# Elastin-binding protein EbpS (ebpS), Staphylococcus aureus [Q2FYF1]

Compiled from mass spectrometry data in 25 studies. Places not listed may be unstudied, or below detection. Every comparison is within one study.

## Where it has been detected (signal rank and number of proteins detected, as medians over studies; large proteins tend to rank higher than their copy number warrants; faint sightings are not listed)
  cultured cells — rank 360 of 1300 (20 studies, middle half 240 to 440)

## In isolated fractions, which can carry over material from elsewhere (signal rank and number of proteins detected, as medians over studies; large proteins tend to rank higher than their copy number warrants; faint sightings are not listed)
  cultured cells, cell surface — rank 120 of 540 (2 studies, 71 to 160)
  cultured cells, culture medium — rank 120 of 550 (2 studies, 70 to 170)
  cultured cells, cytoplasm — rank 200 of 730 (1 study)

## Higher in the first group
  sorafenib (1.5 µM) vs DMSO — culture supernatant of Staphylococcus aureus NCTC 8325 cells — 3x (n=4)
  A549 cell infection environment vs TSB medium — ciprofloxacin-resistant Staphylococcus aureus (strain NCTC 8325 background) — 2.3x (n=3)
  16 h vs 3 h of growth — secreted proteins from Staphylococcus aureus USA300 LAC cultures grown in TSB — 5.3x (n=4)
  cefazolin (16 µg/mL) vs untreated — Staphylococcus aureus USA300 JE2 cultures in BHI broth — 1.8x (n=3)

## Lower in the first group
  monensin-resistant mutant 2 vs susceptible parent strain — Staphylococcus aureus USA300 JE2 strains grown in Mueller-Hinton broth — 1.8x (n=2)
  monensin-resistant mutant 3 vs susceptible parent strain — Staphylococcus aureus USA300 JE2 strains grown in Mueller-Hinton broth — 1.5x (n=2)
  monensin-resistant mutant 4 vs susceptible parent strain — Staphylococcus aureus USA300 JE2 strains grown in Mueller-Hinton broth — 1.9x (n=2)
  TiO2 nanotube surface vs plain 3D-printed titanium surface — Staphylococcus aureus NCTC 8325 bacteria adhered to 3D-printed Ti-6Al-4V ELI surfaces for 8 h — 1.9x (n=3)